# GLO1, Lactoylglutathione lyase, Cavia porcellus [A0A286Y228]

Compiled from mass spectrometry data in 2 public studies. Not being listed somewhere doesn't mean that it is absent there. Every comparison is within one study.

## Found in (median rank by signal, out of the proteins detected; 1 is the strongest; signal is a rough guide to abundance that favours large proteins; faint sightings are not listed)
retina  no. 670 of 6600 (1 study)
cochlea  no. 550 of 1300 (1 study)
choroid  no. 1600 of 6700 (1 study)
sclera  no. 1600 of 6100 (1 study)